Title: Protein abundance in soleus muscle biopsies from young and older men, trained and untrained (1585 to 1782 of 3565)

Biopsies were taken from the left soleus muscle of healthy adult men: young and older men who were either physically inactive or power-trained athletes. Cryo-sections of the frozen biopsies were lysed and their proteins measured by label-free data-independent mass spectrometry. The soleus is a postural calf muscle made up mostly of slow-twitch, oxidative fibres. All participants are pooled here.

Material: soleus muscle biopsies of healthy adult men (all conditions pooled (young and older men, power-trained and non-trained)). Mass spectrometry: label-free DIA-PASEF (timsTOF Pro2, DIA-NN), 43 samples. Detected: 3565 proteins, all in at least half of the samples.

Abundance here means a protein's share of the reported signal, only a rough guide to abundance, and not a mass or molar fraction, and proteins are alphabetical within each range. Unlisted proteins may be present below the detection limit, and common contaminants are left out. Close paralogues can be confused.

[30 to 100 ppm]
- ABCE1 – ATP-binding cassette sub-family E member 1
- ABCF2 – ATP-binding cassette sub-family F member 2
- ACTR1B – Beta-centractin
- ADD1 – Alpha-adducin
- AFM – Afamin
- AHCYL2 – Adenosylhomocysteinase 3
- AKR1C2 – Aldo-keto reductase family 1 member C2
- ALPK3 – Alpha-protein kinase 3
- ALYREF – THO complex subunit 4
- AP1G1 – AP-1 complex subunit gamma-1
- AP2A2 – AP-2 complex subunit alpha-2
- AP2B1 – AP-2 complex subunit beta
- API5 – Apoptosis inhibitor 5
- APOE – Apolipoprotein E
- ARCN1 – Coatomer subunit delta
- ARF4 – ADP-ribosylation factor 4
- ARPC1A – Actin-related protein 2/3 complex subunit 1A
- ASPH – Aspartyl/asparaginyl beta-hydroxylase
- ATP1A1 – Sodium/potassium-transporting ATPase subunit alpha-1
- ATP1B4 – Protein ATP1B4
- ATP2B2 – Plasma membrane calcium-transporting ATPase 2
- ATP6V1E1 – V-type proton ATPase subunit E 1
- BPHL – Serine hydrolase BPHL
- BPNT1 – 3'(2'),5'-bisphosphate nucleotidase 1
- C4BPA – C4b-binding protein alpha chain
- C6orf136 – Uncharacterized protein C6orf136
- CCDC124 – Coiled-coil domain-containing protein 124
- CDC5L – Cell division cycle 5-like protein
- CDIPT – CDP-diacylglycerol--inositol 3-phosphatidyltransferase
- CDK5RAP3 – CDK5 regulatory subunit-associated protein 3
- CDNF – Cerebral dopamine neurotrophic factor
- CDV3 – Protein CDV3 homolog
- CEFIP – Cardiac-enriched FHL2-interacting protein
- CFI – Complement factor I
- CHMP2B – Charged multivesicular body protein 2b
- CHP1 – Calcineurin B homologous protein 1
- CIAPIN1 – Anamorsin
- CLASP2 – CLIP-associating protein 2
- CLEC3B – Tetranectin
- CLPB – Mitochondrial disaggregase
- CLUH – Clustered mitochondria protein homolog
- CTSG – Cathepsin G
- CTSZ – Cathepsin Z
- DAD1 – Dolichyl-diphosphooligosaccharide--protein glycosyltransferase subunit DAD1
- DARS2 – Aspartate--tRNA ligase, mitochondrial
- DDX3X – ATP-dependent RNA helicase DDX3X
- DHX15 – ATP-dependent RNA helicase DHX15
- DNAJB2 – DnaJ homolog subfamily B member 2
- DNAJB6 – DnaJ homolog subfamily B member 6
- DOK6 – Docking protein 6
- DPT – Dermatopontin
- DYNC1LI2 – Cytoplasmic dynein 1 light intermediate chain 2
- ECPAS – Proteasome adapter and scaffold protein ECM29
- EHD4 – EH domain-containing protein 4
- EIF3M – Eukaryotic translation initiation factor 3 subunit M
- ELAVL1 – ELAV-like protein 1
- EMC3 – ER membrane protein complex subunit 3
- EMC8 – ER membrane protein complex subunit 8
- EML2 – Echinoderm microtubule-associated protein-like 2
- ERP29 – Endoplasmic reticulum resident protein 29
- ETF1 – Eukaryotic peptide chain release factor subunit 1
- FBL – rRNA 2'-O-methyltransferase fibrillarin
- FKBP4 – Peptidyl-prolyl cis-trans isomerase FKBP4
- FSCN1 – Fascin
- FTL – Ferritin light chain
- FUS – RNA-binding protein FUS
- FYCO1 – FYVE and coiled-coil domain-containing protein 1
- G3BP1 – Ras GTPase-activating protein-binding protein 1
- GABARAPL2 – Gamma-aminobutyric acid receptor-associated protein-like 2
- GPT2 – Alanine aminotransferase 2
- HMOX2 – Heme oxygenase 2
- HOMER1 – Homer protein homolog 1
- HPRT1 – Hypoxanthine-guanine phosphoribosyltransferase
- HSPB8 – Heat shock protein beta-8
- IGKV4-1 – Immunoglobulin kappa variable 4-1
- IPO7 – Importin-7
- KPNA6 – Importin subunit alpha-7
- LAMTOR1 – Ragulator complex protein LAMTOR1
- LANCL2 – LanC-like protein 2
- LCP1 – Plastin-2
- LEMD2 – LEM domain-containing protein 2
- LMAN2 – Vesicular integral-membrane protein VIP36
- LMO7 – LIM domain only protein 7
- LPP – Lipoma-preferred partner
- LRP2 – Low-density lipoprotein receptor-related protein 2
- LRRC2 – Leucine-rich repeat-containing protein 2
- LTF – Lactotransferrin
- MAGT1 – Dolichyl-diphosphooligosaccharide--protein glycosyltransferase subunit MAGT1
- MAT2B – Methionine adenosyltransferase 2 subunit beta
- MME – Neprilysin
- MRPL11 – Large ribosomal subunit protein uL11m
- MRPL15 – Large ribosomal subunit protein uL15m
- MRPL19 – Large ribosomal subunit protein bL19m
- MRPL21 – Large ribosomal subunit protein bL21m
- MRPL23 – Large ribosomal subunit protein uL23m
- MRPL37 – Large ribosomal subunit protein mL37
- MRPL41 – Large ribosomal subunit protein mL41
- MRPL46 – Large ribosomal subunit protein mL46
- MRPL58 – Large ribosomal subunit protein mL62
- MRPL9 – Large ribosomal subunit protein bL9m
- MRPS11 – Small ribosomal subunit protein uS11m
- MRPS18B – Small ribosomal subunit protein mS40
- MRPS25 – Small ribosomal subunit protein mS25
- MRPS33 – Small ribosomal subunit protein mS33
- MSI2 – RNA-binding protein Musashi homolog 2
- MTDH – Protein LYRIC
- NAA50 – N-alpha-acetyltransferase 50
- NAPRT – Nicotinate phosphoribosyltransferase
- NARS2 – Asparaginyl-tRNA synthetase
- NCCRP1 – F-box only protein 50
- NDUFAF4 – NADH dehydrogenase [ubiquinone] 1 alpha subcomplex assembly factor 4
- NFS1 – Cysteine desulfurase
- NLN – Neurolysin, mitochondrial
- NOP58 – Nucleolar protein 58
- NSUN2 – RNA cytosine C(5)-methyltransferase NSUN2
- NTPCR – Cancer-related nucleoside-triphosphatase
- OSBPL1A – Oxysterol-binding protein-related protein 1
- PACSIN2 – Protein kinase C and casein kinase substrate in neurons protein 2
- PCNP – PEST proteolytic signal-containing nuclear protein
- PDXP – Chronophin
- PFAS – Phosphoribosylformylglycinamidine synthase
- PFKFB1 – 6-phosphofructo-2-kinase/fructose-2,6-bisphosphatase 1
- PFKFB2 – 6-phosphofructo-2-kinase/fructose-2,6-bisphosphatase 2
- PGAM1 – Phosphoglycerate mutase 1
- PHYH – Phytanoyl-CoA dioxygenase, peroxisomal
- PIN1 – Peptidyl-prolyl cis-trans isomerase NIMA-interacting 1
- PIN4 – Peptidyl-prolyl cis-trans isomerase NIMA-interacting 4
- PKP1 – Plakophilin-1
- PLIN1 – Perilipin-1
- PODXL – Podocalyxin
- POF1B – Protein POF1B
- PPP1CA – Serine/threonine-protein phosphatase PP1-alpha catalytic subunit
- PPP3CC – Serine/threonine-protein phosphatase 2B catalytic subunit gamma isoform
- PRDX4 – Peroxiredoxin-4
- PREB – Guanine nucleotide-exchange factor SEC12
- PRKCQ – Protein kinase C theta type
- PRPF6 – Pre-mRNA-processing factor 6
- PRPS1 – Ribose-phosphate pyrophosphokinase 1
- PRPSAP2 – Phosphoribosyl pyrophosphate synthase-associated protein 2
- RABGGTA – Geranylgeranyl transferase type-2 subunit alpha
- RALA – Ras-related protein Ral-A
- RALB – Ras-related protein Ral-B
- RCC1 – Regulator of chromosome condensation
- RCN2 – Reticulocalbin-2
- RCSD1 – CapZ-interacting protein
- RGN – Regucalcin
- RHOT1 – Mitochondrial Rho GTPase 1
- RPA1 – Replication protein A 70 kDa DNA-binding subunit
- RRM2B – Ribonucleoside-diphosphate reductase subunit M2 B
- SCARB2 – Lysosome membrane protein 2
- SCRN3 – Secernin-3
- SEC31A – Protein transport protein Sec31A
- SEPTIN11 – Septin-11
- SEPTIN2 – Septin-2
- SERPIND1 – Heparin cofactor 2
- SERPINH1 – Serpin H1
- SH3BGRL3 – SH3 domain-binding glutamic acid-rich-like protein 3
- SIRT2 – NAD-dependent protein deacetylase sirtuin-2
- SKP1 – S-phase kinase-associated protein 1
- SLC25A24 – Mitochondrial adenyl nucleotide antiporter SLC25A24
- SLC25A46 – Mitochondrial outer membrane protein SLC25A46
- SLC35A4 – SLC35A4 upstream open reading frame protein
- SLC37A4 – Glucose-6-phosphate exchanger SLC37A4
- SLFN5 – Schlafen family member 5
- SNRNP70 – U1 small nuclear ribonucleoprotein 70 kDa
- SNX2 – Sorting nexin-2
- SORBS2 – Sorbin and SH3 domain-containing protein 2
- SORD – Sorbitol dehydrogenase
- SPCS2 – Signal peptidase complex subunit 2
- SPG7 – Mitochondrial inner membrane m-AAA protease component paraplegin
- SRPRB – Signal recognition particle receptor subunit beta
- STAT3 – Signal transducer and activator of transcription 3
- STX4 – Syntaxin-4
- SUN1 – SUN domain-containing protein 1
- SURF4 – Surfeit locus protein 4
- TANGO2 – Transport and Golgi organization protein 2 homolog
- TARS1 – Threonine--tRNA ligase 1, cytoplasmic
- TATDN3 – Deoxyribonuclease TATDN3
- TKT – Transketolase
- TMED5 – Transmembrane emp24 domain-containing protein 5
- TMED9 – Transmembrane emp24 domain-containing protein 9
- TMX3 – Protein disulfide-isomerase TMX3
- TNPO1 – Transportin-1
- TOLLIP – Toll-interacting protein
- TPP1 – Tripeptidyl-peptidase 1
- TSG101 – Tumor susceptibility gene 101 protein
- TXNDC17 – Thioredoxin domain-containing protein 17
- U2AF2 – Splicing factor U2AF 65 kDa subunit
- UBA3 – NEDD8-activating enzyme E1 catalytic subunit
- UBFD1 – Ubiquitin domain-containing protein UBFD1
- UQCC2 – Ubiquinol-cytochrome c reductase complex assembly factor 2
- USP15 – Ubiquitin carboxyl-terminal hydrolase 15
- VASP – Vasodilator-stimulated phosphoprotein
- VWF – von Willebrand factor
- WDR77 – Methylosome protein WDR77
- XPO1 – Exportin-1
- YARS1 – Tyrosine--tRNA ligase, cytoplasmic
- YKT6 – Synaptobrevin homolog YKT6